**Coiled-coil domain-containing protein 134 (Ccdc134), Mus musculus [Q8C7V8]**

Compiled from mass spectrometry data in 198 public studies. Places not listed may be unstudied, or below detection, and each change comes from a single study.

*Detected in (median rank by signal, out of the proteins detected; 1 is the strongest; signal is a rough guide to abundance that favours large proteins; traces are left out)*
* γδT17 cells [no. 1300 of 6100 (1 study)]
* splenic red pulp macrophages [no. 1600 of 6400 (1 study)]
* marginal zone B cells [no. 1400 of 4900 (1 study)]
* splenic marginal zone B cells [no. 1400 of 4900 (1 study)]
* gastrocnemius muscle [no. 1300 of 3800 (4 studies, 750 to 1600)]
* Hepa 1-6 cells [no. 1900 of 7800 (1 study)]
* rectus femoris muscle [no. 1200 of 2700 (1 study)]
* quadriceps muscle [no. 1600 of 4200 (2 studies, 1100 to 2100)]
* neural progenitor cells [no. 2000 of 6300 (1 study)]
* primary neurons [no. 2400 of 9200 (1 study)]
* BV-2 cells [no. 2100 of 7100 (2 studies, 300 to 3900)]
* Th2 cells [no. 2200 of 7200 (1 study)]
* pancreas [no. 2300 of 7400 (2 studies, 1900 to 2600)]
* peritoneal macrophages [no. 2200 of 6800 (1 study)]
* cortical GFP-negative cells [no. 1700 of 3900 (2 studies, 830 to 2600)]
* tenocytes [no. 2200 of 6200 (1 study)]
* skeletal muscle fibers [no. 1200 of 1800 (1 study)]
* skeletal muscle [no. 1800 of 3700 (9 studies, middle half 1400 to 2100)]
* liver-recruited macrophages [no. 2000 of 4600 (1 study)]
* small intestine epithelium [no. 2100 of 4900 (1 study)]
* round spermatids [no. 2500 of 6100 (2 studies, 2400 to 2600)]
* J774A.1 cells [no. 2500 of 5900 (1 study)]
* intestinal epithelial cells [no. 2700 of 7300 (1 study)]
* tibialis anterior muscle [no. 1800 of 3000 (1 study)]
* MIN6 cells [no. 3000 of 8300 (1 study)]
* MII oocytes [no. 2000 of 3800 (2 studies, 1600 to 2500)]
* spleen B cells [no. 2600 of 5900 (2 studies, 2400 to 2900)]
* podocytes [no. 2000 of 3500 (1 study)]
* fibroblasts [no. 3100 of 7900 (1 study)]
* cultured microglia [no. 2900 of 7000 (1 study)]
* B cells [no. 2800 of 6000 (3 studies, 1300 to 4900)]
* cancer-associated fibroblasts [no. 2700 of 5500 (1 study)]
* colon epithelium (Mus musculus with Citrobacter rodentium) [no. 2900 of 6300 (1 study)]
* Th17 cells [no. 2900 of 6000 (1 study)]
* forebrain excitatory neurons [no. 2600 of 4700 (1 study)]
* brain endothelial cells [no. 2800 of 5500 (3 studies, 2400 to 3300)]
* muscle stem cells [no. 3000 of 5900 (2 studies, 2300 to 3600)]
* C2C12 myotubes [no. 2400 of 3800 (3 studies, 1500 to 2500)]
* full-grown oocytes [no. 2300 of 3400 (1 study)]
* Neuro-2a cells [no. 3300 of 7200 (2 studies)]
* E0771 cells [no. 3000 of 6000 (1 study)]
* liver sinusoidal endothelial cells [no. 3100 of 6500 (1 study)]
* colon epithelial cells [no. 3300 of 7300 (2 studies, 3300 to 3400)]
* lymph node T cells [no. 3300 of 7000 (1 study)]
* astrocytes [no. 3200 of 6400 (2 studies, 2900 to 3400)]
* immortalized bone marrow-derived macrophages [no. 3000 of 5700 (2 studies, 2200 to 3800)]
* MutuDC cells [no. 3200 of 6400 (1 study)]
* microglia [no. 3100 of 6100 (6 studies, 2600 to 5100)]
* natural killer cells [no. 2700 of 4600 (2 studies, 2200 to 3200)]
* GT1-7 cells [no. 2600 of 4200 (1 study)]
* embryonic fibroblasts [no. 3300 of 6800 (11 studies, middle half 2900 to 3700)]
* primary myoblasts [no. 2600 of 4100 (1 study)]
* CD4+ T cells [no. 3500 of 7100 (5 studies, 2800 to 4700)]
* testis [no. 3800 of 8400 (3 studies, 2600 to 5000)]
* activated B cells [no. 3600 of 7800 (2 studies, 3100 to 4200)]
* pancreatic islets [no. 3800 of 8400 (3 studies, 2100 to 4600)]
* bone marrow-derived macrophages [no. 3300 of 6400 (4 studies, 3000 to 4100)]
* spermatocytes [no. 3500 of 7000 (1 study)]
* immortalized macrophages [no. 2900 of 4900 (1 study)]
* MEF cells [no. 3000 of 5100 (1 study)]
* embryonic stem cells [no. 3300 of 6200 (4 studies, 2200 to 4900)]
* Hoxb8-derived macrophages [no. 3100 of 5100 (2 studies, 2700 to 3400)]
* spinal cord stem cell cultures [no. 3000 of 4900 (1 study)]
* gonadal white adipocytes [no. 3800 of 7600 (1 study)]
* CD8+ T cells [no. 3700 of 7000 (8 studies, middle half 3500 to 4500)]
* hepatocytes [no. 3700 of 7100 (2 studies, 2800 to 4700)]
* IMG microglial cells [no. 3900 of 7700 (2 studies)]
* hematopoietic progenitor cells [no. 3600 of 6600 (1 study)]
* RAW264.7 cells [no. 3400 of 5700 (2 studies, 3200 to 3600)]
* B16-F10 cells [no. 3900 of 7400 (1 study)]
* C2C12 cells [no. 3500 of 6100 (2 studies, 2900 to 4100)]
* kidney [no. 3800 of 6800 (3 studies, 3400 to 5200)]
* pericytes [no. 3300 of 5000 (1 study)]
* Paneth cells [no. 3200 of 4600 (1 study)]
* NIH-3T3 cells [no. 3900 of 6800 (2 studies, 3200 to 4500)]
* Paneth cells (Mus musculus with Salmonella enterica) [no. 3200 of 4600 (1 study)]
* mIMCD3 cells [no. 3500 of 5400 (1 study)]
* T cells [no. 3900 of 6800 (2 studies, 3700 to 4000)]
* liver [no. 3800 of 6500 (17 studies, middle half 3400 to 4200)]
* BMA3.1A7 cells [no. 3500 of 5500 (1 study)]
* mast cells [no. 3900 of 6600 (1 study)]
* NSC-34 cells [no. 3900 of 6300 (1 study)]
* B16 cells [no. 3700 of 5600 (1 study)]
* diaphragm [no. 3900 of 6100 (1 study)]
* cytotoxic T cells [no. 4100 of 6800 (3 studies, 3800 to 4400)]
* spleen [no. 4500 of 8200 (6 studies, 2700 to 5700)]
* sciatic nerve [no. 4300 of 7100 (2 studies, 3700 to 4900)]
* colon [no. 5000 of 9400 (2 studies, 4700 to 5200)]
* lung [no. 4600 of 7900 (5 studies, 4000 to 6300)]
* kidney glomerulus [no. 4800 of 8800 (1 study)]
* spermatogonia [no. 4400 of 7300 (1 study)]
* intestine [no. 4600 of 7800 (2 studies, 4300 to 4900)]
* pluripotent stem cells [no. 4400 of 7000 (1 study)]
* cortical neurons [no. 4100 of 6000 (3 studies, 3000 to 4900)]
* embryo head [no. 4600 of 7400 (1 study)]
* thoracic aorta [no. 4800 of 7900 (1 study)]
* ML-1 cells [no. 4600 of 7100 (1 study)]
* visceral adipose tissue [no. 5100 of 8700 (1 study)]
* spinal cord macrophages [no. 5000 of 8400 (1 study)]
* N9 microglia [no. 4400 of 6300 (1 study)]
* cortical astrocytes [no. 4500 of 6500 (1 study)]
* neuroblastoma tumor [no. 5000 of 8200 (2 studies, 4400 to 5600)]
* subcutaneous adipose tissue [no. 5200 of 8700 (1 study)]
* lung fibroblasts [no. 4700 of 7100 (1 study)]
* posterior presomitic mesoderm [no. 5000 of 7800 (1 study)]
* blood progenitor cells [no. 5200 of 8300 (1 study)]
* stomach [no. 5200 of 8000 (2 studies, 4800 to 5500)]
* brain [no. 4800 of 6900 (3 studies, 2800 to 6600)]
* forebrain [no. 5200 of 7600 (1 study)]
* dorsal root ganglion [no. 5500 of 7900 (3 studies, 2900 to 5800)]

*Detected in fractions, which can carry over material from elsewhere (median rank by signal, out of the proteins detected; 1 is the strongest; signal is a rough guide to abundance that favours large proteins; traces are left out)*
* gastrocnemius muscle, soluble fraction [no. 1300 of 4300 (1 study)]
* bone marrow, membranes [no. 2100 of 8500 (1 study)]
* brain microvessels, microvascular fragments [no. 2200 of 9100 (1 study)]

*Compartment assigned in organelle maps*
* endoplasmic reticulum and golgi apparatus [E14TG2a cells]
* endoplasmic reticulum [cortical neurons]

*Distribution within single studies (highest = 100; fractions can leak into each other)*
* skeletal muscle 100, bone marrow 49, subcutaneous white adipose tissue 47, spleen 47, down to brain 20
* fractions of neural stem cells: nucleus 100, whole 57, cytosol 22

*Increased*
* Myc knockout vs control, in splenic follicular B cells from mice, sorted and activated in culture with anti-IgM and IL-4 for 24 h: 1.5-fold (n=3)
* Compound 27 Elovl1 inhibitor (7 days) vs vehicle, in membrane fraction of bone marrow cells from INR leukemic mice co-cultured with bone marrow endothelial cells: 1.6-fold (n=3)
* CD3/CD28 activation for 24 h vs non-stimulated, empty vector, in primary CD4+ T cells from mice transduced with an empty vector: 1.9-fold (n=4)
* CD3/CD28 activation for 48 h vs non-stimulated, empty vector, in primary CD4+ T cells from mice transduced with an empty vector: 2.6-fold (n=4)
* wild-type C. rodentium-attached cells (6 dpi) vs uninfected, in EpCAM+ colonic epithelial cells sorted from distal colon of C57BL/6 mice: 1.6-fold (n=3)
* CRM12 C. rodentium-attached cells (6 dpi) vs uninfected, in EpCAM+ colonic epithelial cells sorted from distal colon of C57BL/6 mice: 1.6-fold (n=3)
* differentiated enterocyte-like state (Wnt inhibition with IWP-2) vs crypt-like state (Wnt stimulation with CHIR99021), in mini-gut organoids grown from mouse Lgr5+ intestinal stem cells in Matrigel: 2.6-fold (n=3)
* differentiated (Wnt inhibition, IWP-2) vs crypt-like (Wnt stimulation, CHIR99021), in mini-gut organoids grown in Matrigel from mouse Lgr5+ intestinal stem cells: 2.6-fold (n=3)
* Foxn1 overexpression vs GFP control, both in normoxia, in cultured mouse keratinocytes co-cultured with dermal fibroblasts: 1.7-fold
* LPS (100 ng/ml, 24 h) vs untrained, in macrophages differentiated in culture from mouse Hoxb8 progenitors with M-CSF: 1.5-fold (n=4)
* postnatal day 10 vs day 5, in oocytes isolated from mouse ovaries: 2-fold (n=6)
* ERK inhibitor (24 h) vs DMSO, in primary myoblasts isolated from mouse gastrocnemius muscle and expanded in culture: 2.8-fold (n=3)
* zygotene vs leptotene spermatocytes, in sorted male germ cells from mouse testis: 1.6-fold (n=3)
* 4 weeks vs 1 week of age, in spleen of C57BL/6J mice: 1.7-fold (n=10)

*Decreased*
* anti-CD40 + IL-4 (40 h) vs naive, in B cells purified from lymph nodes of adult C57BL/6 mice: 2.1-fold (n=3)
* anti-IgM (40 h) vs naive, in B cells purified from lymph nodes of adult C57BL/6 mice: 1.8-fold (n=3)
* anti-IgM + anti-CD40 (40 h) vs naive, in B cells purified from lymph nodes of adult C57BL/6 mice: 1.7-fold (n=3)
* anti-IgM + anti-CD40 + IL-4 (40 h) vs naive, in B cells purified from lymph nodes of adult C57BL/6 mice: 1.9-fold (n=3)
* anti-IgM + IL-4 (40 h) vs naive, in B cells purified from lymph nodes of adult C57BL/6 mice: 2.5-fold (n=3)
* COX10 knockout vs wild type, in gastrocnemius muscle of adult male mice: 2.5-fold (n=3)
* CCDC134 knockout vs control sgRen, in Hoxb8-immortalized myeloid progenitors from C57BL/6 mice differentiated into macrophages in culture: quantified only in control (n=4)
* late 1-cell embryos vs MII oocytes, in late 1-cell embryos of B6D2F1 mice vs metaphase II oocytes of B6D2F1 mice: 3.4-fold (n=2)
* Ddx41 KI/KI knock-in vs wild type, in retina of mice: 1.9-fold (n=3)

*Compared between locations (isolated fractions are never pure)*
* MoVes vs small EVs, in extracellular vesicles from mouse 4T1 breast cancer cells: quantified only in MoVes (n=3)
* MoVes vs large EVs, in extracellular vesicles from mouse 4T1 breast cancer cells: quantified only in MoVes (n=3)
* nucleus vs whole cell input, in mouse neural stem cells: 1.7-fold higher (n=4)
* nucleus vs cytosol, in mouse neural stem cells: 4.5-fold higher (n=4)
* pDC vs cDC2, in Mus musculus: 1.8-fold higher (n=4)
* podocytes vs endothelial cells, in Mus musculus: 4.2-fold higher (n=5)